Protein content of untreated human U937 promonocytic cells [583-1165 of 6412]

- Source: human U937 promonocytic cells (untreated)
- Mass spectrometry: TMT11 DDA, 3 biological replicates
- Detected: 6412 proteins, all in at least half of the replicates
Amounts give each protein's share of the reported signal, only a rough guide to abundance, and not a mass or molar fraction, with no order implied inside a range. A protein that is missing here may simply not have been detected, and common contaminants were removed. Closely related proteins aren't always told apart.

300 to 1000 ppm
ATP-binding cassette sub-family F member 2 (ABCF2); 3-ketoacyl-CoA thiolase, mitochondrial (ACAA2); Medium-chain specific acyl-CoA dehydrogenase, mitochondrial (ACADM); Acetyl-CoA acetyltransferase, cytosolic (ACAT2); Actin-like protein 6A (ACTL6A); Adenylosuccinate lyase (ADSL); Adenylosuccinate synthetase isozyme 2 (ADSS2); Mitochondrial inner membrane m-AAA protease component AFG3L2 (AFG3L2); Alkyldihydroxyacetonephosphate synthase, peroxisomal (AGPS).
Aminoacyl tRNA synthase complex-interacting multifunctional protein 2 (AIMP2); GTP:AMP phosphotransferase AK3, mitochondrial (AK3); Delta-1-pyrroline-5-carboxylate synthase (ALDH18A1); 4-trimethylaminobutyraldehyde dehydrogenase (ALDH9A1); Annexin A2 (ANXA2); Annexin A4 (ANXA4); Annexin A7 (ANXA7); AP-3 complex subunit beta-1 (AP3B1); Apoptosis inhibitor 5 (API5).
Arginine and glutamate-rich protein 1 (ARGLU1); Rho guanine nucleotide exchange factor 1 (ARHGEF1); Actin-related protein 2/3 complex subunit 3 (ARPC3); Activating signal cointegrator 1 complex subunit 3 (ASCC3); Ubiquitin-like-conjugating enzyme ATG3 (ATG3); ATP synthase F(1) complex subunit gamma, mitochondrial (ATP5F1C); V-type proton ATPase subunit B, brain isoform (ATP6V1B2); Ataxin-2-like protein (ATXN2L); Bridging integrator 2 (BIN2).
Basigin (BSG); Transcription factor BTF3 (BTF3); Tyrosine-protein kinase BTK (BTK); F-actin-capping protein subunit alpha-1 (CAPZA1); Cell division cycle and apoptosis regulator protein 1 (CCAR1); Cell division control protein 42 homolog (CDC42); Cell division cycle 5-like protein (CDC5L); Cyclin-dependent kinase 1 (CDK1); Cyclin-dependent kinase 6 (CDK6).
CUGBP Elav-like family member 2 (CELF2); Calcium homeostasis endoplasmic reticulum protein (CHERP); Cysteine and histidine-rich domain-containing protein 1 (CHORDC1); Clustered mitochondria protein homolog (CLUH); Cytosolic non-specific dipeptidase (CNDP2); Calponin-2 (CNN2); Procollagen galactosyltransferase 1 (COLGALT1); Coatomer subunit gamma-2 (COPG2); CTP synthase 1 (CTPS1).
Cytochrome c (CYCS); Acyl-CoA-binding protein (DBI); Drebrin-like protein (DBNL); Dynactin subunit 2 (DCTN2); Probable ATP-dependent RNA helicase DDX23 (DDX23); ATP-dependent RNA helicase DDX39A (DDX39A); 2,4-dienoyl-CoA reductase [(3E)-enoyl-CoA-producing], mitochondrial (DECR1); Dihydrolipoyllysine-residue acetyltransferase component of pyruvate dehydrogenase complex, mitochondrial (DLAT); DnaJ homolog subfamily A member 2 (DNAJA2).
Dynamin-1-like protein (DNM1L); Dipeptidyl peptidase 3 (DPP3); Desmoplakin (DSP); Dynein light chain 1, cytoplasmic (DYNLL1); Enoyl-CoA hydratase, mitochondrial (ECHS1); Enhancer of mRNA-decapping protein 4 (EDC4); EH domain-containing protein 1 (EHD1); Eukaryotic translation initiation factor 1A, X-chromosomal (EIF1AX); Translation initiation factor eIF2B subunit alpha (EIF2B1).
Eukaryotic translation initiation factor 2 subunit 2 (EIF2S2); Eukaryotic translation initiation factor 3 subunit G (EIF3G); Eukaryotic translation initiation factor 3 subunit J (EIF3J); Eukaryotic translation initiation factor 5A-1 (EIF5A); S-formylglutathione hydrolase (ESD); Extended synaptotagmin-2 (ESYT2); Fumarylacetoacetase (FAH); Farnesyl pyrophosphate synthase (FDPS); Flap endonuclease 1 (FEN1).
Protein flightless-1 homolog (FLII); Formin-like protein 1 (FMNL1); Far upstream element-binding protein 3 (FUBP3); RNA-binding protein FUS (FUS); 1,4-alpha-glucan-branching enzyme (GBE1); Gem-associated protein 5 (GEMIN5); Gamma-glutamylcyclotransferase (GGCT); Lactoylglutathione lyase (GLO1); Glyoxalase domain-containing protein 4 (GLOD4).
Glutaredoxin-3 (GLRX3); Beta-adrenergic receptor kinase 1 (GRK2); GrpE protein homolog 1, mitochondrial (GRPEL1); Trifunctional enzyme subunit beta, mitochondrial (HADHB); Vigilin (HDLBP); Beta-hexosaminidase subunit beta (HEXB); Heterogeneous nuclear ribonucleoprotein F (HNRNPF); Heterogeneous nuclear ribonucleoprotein H3 (HNRNPH3); Heterochromatin protein 1-binding protein 3 (HP1BP3).
Hypoxanthine-guanine phosphoribosyltransferase (HPRT1); 17S U2 SnRNP complex component HTATSF1 (HTATSF1); Insulin-degrading enzyme (IDE); Isocitrate dehydrogenase [NAD] subunit beta, mitochondrial (IDH3B); Insulin-like growth factor 2 mRNA-binding protein 3 (IGF2BP3); Phosphatidylinositol 3,4,5-trisphosphate 5-phosphatase 1 (INPP5D); Importin-7 (IPO7); Kinesin-like protein KIF11 (KIF11); Kinesin-1 heavy chain (KIF5B).
Putative RNA-binding protein Luc7-like 2 (LUC7L2); Lysosomal alpha-mannosidase (MAN2B1); NAD-dependent malic enzyme, mitochondrial (ME2); Methionine aminopeptidase 2 (METAP2); Myeloid cell nuclear differentiation antigen (MNDA); mRNA turnover protein 4 homolog (MRTO4); Unconventional myosin-XVIIIa (MYO18A); Unconventional myosin-If (MYO1F); Nascent polypeptide-associated complex subunit alpha (NACA).
Nicotinamide phosphoribosyltransferase (NAMPT); RNA cytidine acetyltransferase (NAT10); Condensin complex subunit 3 (NCAPG); Nucleoside diphosphate kinase B (NME2); Nucleolar protein 56 (NOP56); 5'-nucleotidase domain-containing protein 1 (NT5DC1); ADP-sugar pyrophosphatase (NUDT5); Nuclear pore complex protein Nup205 (NUP205); Nuclear pore complex protein Nup98-Nup96 (NUP98).
UDP-N-acetylglucosamine--peptide N-acetylglucosaminyltransferase 110 kDa subunit (OGT); Dynamin-like GTPase OPA1, mitochondrial (OPA1); Polyadenylate-binding protein 1 (PABPC1); Polyadenylate-binding protein 4 (PABPC4); Protein kinase C and casein kinase substrate in neurons protein 2 (PACSIN2); Platelet-activating factor acetylhydrolase IB subunit beta (PAFAH1B1); Protein polybromo-1 (PBRM1); PEST proteolytic signal-containing nuclear protein (PCNP); 28 kDa heat- and acid-stable phosphoprotein (PDAP1).
Protein RRP5 homolog (PDCD11); Programmed cell death protein 5 (PDCD5); Pyruvate dehydrogenase E1 component subunit beta, mitochondrial (PDHB); ATP-dependent 6-phosphofructokinase, liver type (PFKL); 6-phosphogluconolactonase (PGLS); Peptidyl-prolyl cis-trans isomerase NIMA-interacting 1 (PIN1); 1-phosphatidylinositol 4,5-bisphosphate phosphodiesterase gamma-2 (PLCG2); Xaa-Arg dipeptidase (PM20D2); DNA-directed RNA polymerase II subunit RPB1 (POLR2A).
DNA-directed RNA polymerase II subunit RPB2 (POLR2B); Peptidyl-prolyl cis-trans isomerase D (PPID); Protein kinase C beta type (PRKCB); Protein arginine N-methyltransferase 5 (PRMT5); Protein PRRC2C (PRRC2C); Proteasome subunit beta type-1 (PSMB1); Proteasome subunit beta type-2 (PSMB2); 26S proteasome regulatory subunit 8 (PSMC5); 26S proteasome non-ATPase regulatory subunit 12 (PSMD12).
26S proteasome non-ATPase regulatory subunit 4 (PSMD4); 26S proteasome non-ATPase regulatory subunit 6 (PSMD6); Proteasome activator complex subunit 2 (PSME2); Proteasome activator complex subunit 3 (PSME3); Tyrosine-protein phosphatase non-receptor type 11 (PTPN11); Tyrosine-protein phosphatase non-receptor type 6 (PTPN6); Receptor-type tyrosine-protein phosphatase C (PTPRC); Regulator of chromosome condensation (RCC1); ATP-dependent DNA helicase Q1 (RECQL).
Replication factor C subunit 4 (RFC4); Aminopeptidase B (RNPEP); RNA-binding protein RO60 (RO60); Replication protein A 32 kDa subunit (RPA2); Large ribosomal subunit protein uL11 (RPL12); Large ribosomal subunit protein eL18 (RPL18); Large ribosomal subunit protein eL22 (RPL22); Large ribosomal subunit protein uL14 (RPL23); Large ribosomal subunit protein uL24 (RPL26).
Large ribosomal subunit protein eL27 (RPL27); Large ribosomal subunit protein eL30 (RPL30); Large ribosomal subunit protein eL31 (RPL31); Large ribosomal subunit protein eL32 (RPL32); Large ribosomal subunit protein eL36 (RPL36); Large ribosomal subunit protein uL6 (RPL9); Small ribosomal subunit protein eS24 (RPS24); Ubiquitin-ribosomal protein eS31 fusion protein (RPS27A); Scaffold attachment factor B1 (SAFB).
U4/U6.U5 tri-snRNP-associated protein 1 (SART1); Ribosome maturation protein SBDS (SBDS); Septin-9 (SEPTIN9); Small glutamine-rich tetratricopeptide repeat-containing protein alpha (SGTA); Adapter SH3BGRL (SH3BGRL); Endophilin-A2 (SH3GL1); S-phase kinase-associated protein 1 (SKP1); STE20-like serine/threonine-protein kinase (SLK); Small nuclear ribonucleoprotein Sm D2 (SNRPD2).
SNW domain-containing protein 1 (SNW1); Sorting nexin-2 (SNX2); Protein SON (SON); Serine/arginine repetitive matrix protein 2 (SRRM2); Serine/arginine-rich splicing factor 6 (SRSF6); Succinate--CoA ligase [GDP-forming] subunit beta, mitochondrial (SUCLG2); Transcription elongation factor SPT5 (SUPT5H); Transcription elongation factor SPT6 (SUPT6H); Transcription elongation factor A protein 1 (TCEA1).
THO complex subunit 2 (THOC2); Tropomodulin-3 (TMOD3); Lamina-associated polypeptide 2, isoform alpha (TMPO); Thymosin beta-10 (TMSB10); DNA topoisomerase 1 (TOP1); E3 ubiquitin/ISG15 ligase TRIM25 (TRIM25); Translin (TSN); Tubulin--tyrosine ligase-like protein 12 (TTLL12); U2 snRNP-associated SURP motif-containing protein (U2SURP).
UDP-glucose:glycoprotein glucosyltransferase 1 (UGGT1); Cytochrome b-c1 complex subunit 2, mitochondrial (UQCRC2); General vesicular transport factor p115 (USO1); Ubiquitin carboxyl-terminal hydrolase 10 (USP10); Ubiquitin carboxyl-terminal hydrolase 5 (USP5); Ubiquitin carboxyl-terminal hydrolase 7 (USP7); Ubiquitin carboxyl-terminal hydrolase 9X (USP9X); Serine/threonine-protein kinase VRK1 (VRK1); WD repeat-containing protein 43 (WDR43).
Exportin-5 (XPO5); 5'-3' exoribonuclease 2 (XRN2).

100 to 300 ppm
3-ketoacyl-CoA thiolase, peroxisomal (ACAA1); Very long-chain specific acyl-CoA dehydrogenase, mitochondrial (ACADVL); Long-chain-fatty-acid--CoA ligase 1 (ACSL1); Adenosine kinase (ADK); Proteasomal ubiquitin receptor ADRM1 (ADRM1); Apoptosis-inducing factor 1, mitochondrial (AIFM1); Aldehyde dehydrogenase family 16 member A1 (ALDH16A1); Acidic leucine-rich nuclear phosphoprotein 32 family member E (ANP32E); Annexin A11 (ANXA11); Annexin A5 (ANXA5); AP-1 complex subunit gamma-1 (AP1G1); AP-2 complex subunit alpha-1 (AP2A1); AP-2 complex subunit beta (AP2B1); AP-2 complex subunit mu (AP2M1); AP-3 complex subunit delta-1 (AP3D1); Adenine phosphoribosyltransferase (APRT).
RNA helicase aquarius (AQR); Rho GTPase-activating protein 1 (ARHGAP1); Rho guanine nucleotide exchange factor 6 (ARHGEF6); Armadillo repeat-containing protein 6 (ARMC6); Actin-related protein 2/3 complex subunit 4 (ARPC4); Actin-related protein 2/3 complex subunit 5 (ARPC5); Asparagine synthetase [glutamine-hydrolyzing] (ASNS); Atlastin-3 (ATL3); ATP synthase peripheral stalk subunit b, mitochondrial (ATP5PB); Beta-2-microglobulin (B2M); Large proline-rich protein BAG6 (BAG6); Barrier-to-autointegration factor (BANF1); Tyrosine-protein kinase BAZ1B (BAZ1B); BolA-like protein 2 (BOLA2); Ribosome biogenesis protein BOP1 (BOP1); Mitotic checkpoint protein BUB3 (BUB3).
Calcium-binding protein 39 (CAB39); Calumenin (CALU); Calpain-1 catalytic subunit (CAPN1); Histone-arginine methyltransferase CARM1 (CARM1); Cysteine--tRNA ligase, cytoplasmic (CARS1); Core-binding factor subunit beta (CBFB); Chromobox protein homolog 5 (CBX5); Coiled-coil domain-containing protein 124 (CCDC124); Coiled-coil domain-containing protein 6 (CCDC6); CD44 antigen (CD44); Protein CDV3 homolog (CDV3); Liver carboxylesterase 1 (CES1); Charged multivesicular body protein 2a (CHMP2A); Charged multivesicular body protein 4b (CHMP4B); Anamorsin (CIAPIN1); Clathrin interactor 1 (CLINT1).
Clathrin light chain B (CLTB); CCR4-NOT transcription complex subunit 1 (CNOT1); 2',3'-cyclic-nucleotide 3'-phosphodiesterase (CNP); Protein canopy homolog 3 (CNPY3); Coatomer subunit gamma-1 (COPG1); COP9 signalosome complex subunit 2 (COPS2); COP9 signalosome complex subunit 4 (COPS4); Coronin-7 (CORO7); Cytochrome c oxidase subunit 5B, mitochondrial (COX5B); Copine-3 (CPNE3); Cleavage and polyadenylation specificity factor subunit 1 (CPSF1); Cleavage and polyadenylation specificity factor subunit 6 (CPSF6); Cleavage and polyadenylation specificity factor subunit 7 (CPSF7); Carnitine O-palmitoyltransferase 2, mitochondrial (CPT2); Beta/gamma crystallin domain-containing protein 1 (CRYBG1); Casein kinase II subunit alpha (CSNK2A1).
Cysteine and glycine-rich protein 1 (CSRP1); Beta-catenin-like protein 1 (CTNNBL1); Dipeptidyl peptidase 1 (CTSC); Cathepsin D (CTSD); Cullin-2 (CUL2); CYFIP-related Rac1 interactor B (CYRIB); DAZ-associated protein 1 (DAZAP1); L-xylulose reductase (DCXR); Dolichyl-diphosphooligosaccharide--protein glycosyltransferase 48 kDa subunit (DDOST); ATP-dependent RNA helicase DDX18 (DDX18); Probable ATP-dependent RNA helicase DDX27 (DDX27); ATP-dependent RNA helicase DDX42 (DDX42); Probable ATP-dependent RNA helicase DDX6 (DDX6); Differentially expressed in FDCP 6 homolog (DEF6); Protein DEK (DEK); Pre-mRNA-splicing factor ATP-dependent RNA helicase DHX16 (DHX16).
ATP-dependent RNA helicase DHX30 (DHX30); Exosome complex exonuclease RRP44 (DIS3); Dihydrolipoyllysine-residue succinyltransferase component of 2-oxoglutarate dehydrogenase complex, mitochondrial (DLST); Dynein axonemal assembly factor 5 (DNAAF5); DnaJ homolog subfamily B member 1 (DNAJB1); DnaJ homolog subfamily C member 3 (DNAJC3); DnaJ homolog subfamily C member 9 (DNAJC9); Dedicator of cytokinesis protein 10 (DOCK10); Dedicator of cytokinesis protein 11 (DOCK11); Dedicator of cytokinesis protein 8 (DOCK8); Cytoplasmic dynein 1 light intermediate chain 1 (DYNC1LI1); Probable rRNA-processing protein EBP2 (EBNA1BP2); Ethylmalonyl-CoA decarboxylase (ECHDC1); Proteasome adapter and scaffold protein ECM29 (ECPAS); Endothelial differentiation-related factor 1 (EDF1); EF-hand domain-containing protein D2 (EFHD2).
Elongation factor-like GTPase 1 (EFL1); Eukaryotic translation initiation factor 3 subunit F (EIF3F); Eukaryotic translation initiation factor 3 subunit K (EIF3K); Eukaryotic translation initiation factor 3 subunit M (EIF3M); Elongin-B (ELOB); Elongin-C (ELOC); Echinoderm microtubule-associated protein-like 4 (EML4); Transcription and mRNA export factor ENY2 (ENY2); Endoplasmic reticulum aminopeptidase 1 (ERAP1); ERO1-like protein alpha (ERO1A); Eukaryotic peptide chain release factor subunit 1 (ETF1); RNA-binding protein EWS (EWSR1); FAS-associated factor 1 (FAF1); Protein FAM50A (FAM50A); Protein FAM98B (FAM98B); Fanconi anemia group I protein (FANCI).
Peptidyl-prolyl cis-trans isomerase FKBP8 (FKBP8); Formin-binding protein 1 (FNBP1); pre-rRNA 2'-O-ribose RNA methyltransferase FTSJ3 (FTSJ3); RNA-binding protein FXR1 (FXR1); Ras GTPase-activating protein-binding protein 1 (G3BP1); Cyclin-G-associated kinase (GAK); N-acetylgalactosamine kinase (GALK2); Elongation factor G, mitochondrial (GFM1); Glutamine--fructose-6-phosphate aminotransferase [isomerizing] 1 (GFPT1); Golgi apparatus protein 1 (GLG1); Golgin subfamily A member 3 (GOLGA3); Aspartate aminotransferase, mitochondrial (GOT2); G-patch domain and KOW motifs-containing protein (GPKOW); COP9 signalosome complex subunit 1 (GPS1); Eukaryotic peptide chain release factor GTP-binding subunit ERF3A (GSPT1); Glutathione reductase, mitochondrial (GSR).
Glutathione S-transferase kappa 1 (GSTK1); General transcription factor IIF subunit 2 (GTF2F2); Histone H1.10 (H1-10); Histone acetyltransferase type B catalytic subunit (HAT1); HBS1-like protein (HBS1L); Histone deacetylase 1 (HDAC1); Histone deacetylase 2 (HDAC2); Hepatoma-derived growth factor-related protein 2 (HDGFL2); HEAT repeat-containing protein 1 (HEATR1); High mobility group protein HMG-I/HMG-Y (HMGA1); Hydroxymethylglutaryl-CoA synthase, cytoplasmic (HMGCS1); Non-histone chromosomal protein HMG-14 (HMGN1); Heterogeneous nuclear ribonucleoprotein H (HNRNPH1); 3-hydroxyacyl-CoA dehydrogenase type-2 (HSD17B10); Isoleucine--tRNA ligase, mitochondrial (IARS2); Cation-independent mannose-6-phosphate receptor (IGF2R).
Protein Red (IK); Integrin-linked kinase-associated serine/threonine phosphatase 2C (ILKAP); Lysine-specific histone demethylase 1A (KDM1A); Kinesin-like protein KIF15 (KIF15); Kinesin-like protein KIF2A (KIF2A); Kinesin-like protein KIF2C (KIF2C); Chromosome-associated kinesin KIF4A (KIF4A); La-related protein 1 (LARP1); Delta(14)-sterol reductase LBR (LBR); DNA ligase 3 (LIG3); Protein ERGIC-53 (LMAN1); Leucine-rich repeat-containing protein 40 (LRRC40); Leucine-rich repeat-containing protein 47 (LRRC47); Leucine-rich repeat flightless-interacting protein 1 (LRRFIP1); Luc7-like protein 3 (LUC7L3); Acyl-protein thioesterase 1 (LYPLA1).
Mitogen-activated protein kinase 1 (MAPK1); Myristoylated alanine-rich C-kinase substrate (MARCKS); Methionine adenosyltransferase 2 subunit beta (MAT2B); Muscleblind-like protein 1 (MBNL1); Mini-chromosome maintenance complex-binding protein (MCMBP); Methionine aminopeptidase 1 (METAP1); Microfibrillar-associated protein 1 (MFAP1); Double-strand break repair protein MRE11 (MRE11); S-methyl-5'-thioadenosine phosphorylase (MTAP); Protein LYRIC (MTDH); Myotrophin (MTPN); Myeloid-derived growth factor (MYDGF); Putative uncharacterized protein MYH16 (MYH16); Unconventional myosin-Ig (MYO1G); N-alpha-acetyltransferase 10 (NAA10); NEDD8-activating enzyme E1 regulatory subunit (NAE1).
N-acetylneuraminate-9-phosphate synthase (NANS); Nucleosome assembly protein 1-like 4 (NAP1L4); Alpha-soluble NSF attachment protein (NAPA); Condensin complex subunit 2 (NCAPH); Nuclear cap-binding protein subunit 1 (NCBP1); NADH-ubiquinone oxidoreductase 75 kDa subunit, mitochondrial (NDUFS1); Neurolysin, mitochondrial (NLN); Nucleoside diphosphate kinase A (NME1); Nucleolar complex protein 2 homolog (NOC2L); 28S rRNA (cytosine(4447)-C(5))-methyltransferase (NOP2); Nucleolar protein 58 (NOP58); Nardilysin (NRDC); Nucleobindin-2 (NUCB2); Nuclear pore complex protein Nup107 (NUP107); Nuclear pore complex protein Nup133 (NUP133); Nuclear pore complex protein Nup155 (NUP155).
Nuclear pore complex protein Nup214 (NUP214); Ornithine aminotransferase, mitochondrial (OAT); Oxysterol-binding protein 1 (OSBP); Ubiquitin thioesterase OTUB1 (OTUB1); Platelet-activating factor acetylhydrolase IB subunit alpha1 (PAFAH1B3); PALM2-AKAP2 fusion protein (PALM2AKAP2); Bifunctional 3'-phosphoadenosine 5'-phosphosulfate synthase 1 (PAPSS1); Protein PBDC1 (PBDC1); Phosphoenolpyruvate carboxykinase [GTP], mitochondrial (PCK2); Sister chromatid cohesion protein PDS5 homolog B (PDS5B); Pescadillo homolog (PES1); Prefoldin subunit 1 (PFDN1); Prefoldin subunit 2 (PFDN2); Prefoldin subunit 5 (PFDN5); Serine/threonine-protein phosphatase PGAM5, mitochondrial (PGAM5); PHD finger-like domain-containing protein 5A (PHF5A).
PHD finger protein 6 (PHF6); Phosphatidylinositol transfer protein beta isoform (PITPNB); Presequence protease, mitochondrial (PITRM1); Phospholipase A-2-activating protein (PLAA); Protein PML (PML); DNA polymerase alpha catalytic subunit (POLA1); Inorganic pyrophosphatase 2, mitochondrial (PPA2); Peptidyl-prolyl cis-trans isomerase F, mitochondrial (PPIF); Peptidyl-prolyl cis-trans isomerase H (PPIH); Peptidyl-prolyl cis-trans isomerase-like 1 (PPIL1); Protein phosphatase 1B (PPM1B); Protein phosphatase 1 regulatory subunit 12A (PPP1R12A); Serine/threonine-protein phosphatase 6 catalytic subunit (PPP6C); Peroxiredoxin-5, mitochondrial (PRDX5); cAMP-dependent protein kinase type II-alpha regulatory subunit (PRKAR2A); Protein kinase C delta type (PRKCD).
Serine/threonine-protein kinase PRP4 homolog (PRP4K); U4/U6 small nuclear ribonucleoprotein Prp31 (PRPF31); U4/U6 small nuclear ribonucleoprotein Prp4 (PRPF4); Ribose-phosphate pyrophosphokinase 1 (PRPS1); Prosaposin (PSAP); Proteasome subunit alpha type-5 (PSMA5); Proteasome subunit beta type-7 (PSMB7); Proteasome subunit beta type-8 (PSMB8); 26S proteasome non-ATPase regulatory subunit 10 (PSMD10); 26S proteasome non-ATPase regulatory subunit 14 (PSMD14); 26S proteasome non-ATPase regulatory subunit 7 (PSMD7); 26S proteasome non-ATPase regulatory subunit 8 (PSMD8); 26S proteasome non-ATPase regulatory subunit 9 (PSMD9); Paraspeckle component 1 (PSPC1); Glycogen phosphorylase, brain form (PYGB); Ras-related protein Rab-14 (RAB14).
Ras-related protein Rab-18 (RAB18); Rab3 GTPase-activating protein non-catalytic subunit (RAB3GAP2); Ras-related protein Rab-5C (RAB5C); Ras-related C3 botulinum toxin substrate 2 (RAC2); UV excision repair protein RAD23 homolog B (RAD23B); mRNA export factor RAE1 (RAE1); RAS protein activator like-3 (RASAL3); Ribonucleoprotein PTB-binding 1 (RAVER1); Histone-binding protein RBBP7 (RBBP7); RNA-binding protein 10 (RBM10); Splicing factor 45 (RBM17); Pre-mRNA-splicing factor RBM22 (RBM22); RNA-binding protein 26 (RBM26); RNA-binding protein 39 (RBM39); Replication factor C subunit 2 (RFC2); Replication factor C subunit 3 (RFC3).
Transforming protein RhoA (RHOA); Telomere-associated protein RIF1 (RIF1); E3 ubiquitin-protein ligase BRE1B (RNF40); Rho-associated protein kinase 1 (ROCK1); Rho-associated protein kinase 2 (ROCK2); RNA polymerase II-associated protein 3 (RPAP3); Ribose-5-phosphate isomerase (RPIA); Large ribosomal subunit protein eL42 (RPL36A); Small ribosomal subunit protein uS11 (RPS14); Small ribosomal subunit protein uS10 (RPS20); Small ribosomal subunit protein eS21 (RPS21); Small ribosomal subunit protein eS28 (RPS28); Ribosomal protein S6 kinase alpha-1 (RPS6KA1); Ribosomal protein S6 kinase alpha-3 (RPS6KA3); Ribosome-binding protein 1 (RRBP1); Ribonucleoside-diphosphate reductase large subunit (RRM1).
Ribonucleoside-diphosphate reductase subunit M2 (RRM2); RRP12-like protein (RRP12); Ribosomal RNA processing protein 1 homolog B (RRP1B); RNA polymerase-associated protein RTF1 homolog (RTF1); RUN and FYVE domain-containing protein 1 (RUFY1); Protein S100-A11 (S100A11); Scaffold attachment factor B2 (SAFB2); Histone deacetylase complex subunit SAP18 (SAP18); DNA-binding protein SATB1 (SATB1); Succinate dehydrogenase [ubiquinone] iron-sulfur subunit, mitochondrial (SDHB); Protein transport protein Sec24C (SEC24C); Protein transport protein Sec31A (SEC31A); Septin-2 (SEPTIN2); Splicing factor 1 (SF1); Splicing factor 3A subunit 2 (SF3A2); SH3 domain-binding protein 1 (SH3BP1).
SH3 domain-containing kinase-binding protein 1 (SH3KBP1); Paired amphipathic helix protein Sin3a (SIN3A); Superkiller complex protein 3 (SKIC3); Mitochondrial adenyl nucleotide antiporter SLC25A24 (SLC25A24); ADP/ATP translocase 3 (SLC25A6); SWI/SNF-related matrix-associated actin-dependent regulator of chromatin subfamily A member 4 (SMARCA4); SWI/SNF complex subunit SMARCC1 (SMARCC1); SWI/SNF complex subunit SMARCC2 (SMARCC2); Spermine synthase (SMS); WD40 repeat-containing protein SMU1 (SMU1); U1 small nuclear ribonucleoprotein A (SNRPA); U2 small nuclear ribonucleoprotein A' (SNRPA1); Small nuclear ribonucleoprotein-associated proteins B and B' (SNRPB); NHP2-like protein 1 (SNU13); Sorting nexin-5 (SNX5); Sorting nexin-6 (SNX6).
Spartin (SPART); Spermidine synthase (SRM); Signal recognition particle 14 kDa protein (SRP14); Signal recognition particle subunit SRP54 (SRP54); Signal recognition particle 9 kDa protein (SRP9); Signal recognition particle receptor subunit alpha (SRPRA); Serine/arginine-rich splicing factor 11 (SRSF11); Serine/arginine-rich splicing factor 2 (SRSF2); Serine/arginine-rich splicing factor 4 (SRSF4); Serine/arginine-rich splicing factor 7 (SRSF7); Serine/arginine-rich splicing factor 9 (SRSF9); Cohesin subunit SA-2 (STAG2); Signal transducer and activator of transcription 1-alpha/beta (STAT1); Signal transducer and activator of transcription 3 (STAT3); Serine/threonine-protein kinase 10 (STK10); Serine/threonine-protein kinase 26 (STK26).
Stomatin-like protein 2, mitochondrial (STOML2); Succinate--CoA ligase [ADP/GDP-forming] subunit alpha, mitochondrial (SUCLG1); Protein SGT1 homolog (SUGT1); Switch-associated protein 70 (SWAP70); Tyrosine-protein kinase SYK (SYK); Symplekin (SYMPK); Transforming acidic coiled-coil-containing protein 3 (TACC3); TATA-binding protein-associated factor 2N (TAF15); TAR DNA-binding protein 43 (TARDBP); Protein TASOR (TASOR); Tubulin-folding cofactor B (TBCB); FAST kinase domain-containing protein 4 (TBRG4); Transcription factor A, mitochondrial (TFAM); THUMP domain-containing protein 1 (THUMPD1); TIP41-like protein (TIPRL); Translation machinery-associated protein 7 (TMA7).
Transmembrane emp24 domain-containing protein 10 (TMED10); Transmembrane emp24 domain-containing protein 2 (TMED2); Transportin-1 (TNPO1); Transportin-3 (TNPO3); Tropomyosin alpha-4 chain (TPM4); tRNA (adenine(58)-N(1))-methyltransferase non-catalytic subunit TRM6 (TRMT6); Twinfilin-2 (TWF2); Alpha-taxilin (TXLNA); Thioredoxin domain-containing protein 12 (TXNDC12); Thioredoxin-like protein 1 (TXNL1); Thioredoxin reductase 1, cytoplasmic (TXNRD1); NEDD8-activating enzyme E1 catalytic subunit (UBA3); Ubiquitin-like modifier-activating enzyme 6 (UBA6); Ubiquitin-conjugating enzyme E2 K (UBE2K); NEDD8-conjugating enzyme Ubc12 (UBE2M); E3 ubiquitin-protein ligase UBR5 (UBR5).
Ubiquitin carboxyl-terminal hydrolase isozyme L3 (UCHL3); E3 UFM1-protein ligase 1 (UFL1); Cytochrome b-c1 complex subunit 1, mitochondrial (UQCRC1); Ubiquitin carboxyl-terminal hydrolase 39 (USP39); Utrophin (UTRN); Vasodilator-stimulated phosphoprotein (VASP); Prefoldin subunit 3 (VBP1); Non-selective voltage-gated ion channel VDAC3 (VDAC3); Intermembrane lipid transfer protein VPS13C (VPS13C); Vacuolar protein sorting-associated protein 29 (VPS29); WD repeat and HMG-box DNA-binding protein 1 (WDHD1); Ribosome biogenesis protein WDR12 (WDR12); WD repeat-containing protein 3 (WDR3); Xaa-Pro aminopeptidase 1 (XPNPEP1); Exportin-7 (XPO7); Exportin-T (XPOT).
DNA repair protein XRCC1 (XRCC1); 14-3-3 protein beta/alpha (YWHAB); Zinc finger CCCH domain-containing protein 15 (ZC3H15); Zinc finger CCCH-type antiviral protein 1 (ZC3HAV1); Zinc finger Ran-binding domain-containing protein 2 (ZRANB2); Zyxin (ZYX).